Oryza sativa LOC_Os03g19680 – Enoyl-CoA hydratase/isomerase family protein, expressed [Q10MF8]

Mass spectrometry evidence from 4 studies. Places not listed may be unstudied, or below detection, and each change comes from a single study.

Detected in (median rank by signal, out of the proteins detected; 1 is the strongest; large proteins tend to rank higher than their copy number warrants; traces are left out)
- shoot	no. 1300 of 4300 (1 study)
- seedling	no. 1600 of 4200 (1 study)
- leaf	no. 1800 of 4600 (2 studies, 1500 to 2100)
- shoot (Oryza sativa with Rhizoctonia solani)	no. 1800 of 4300 (1 study)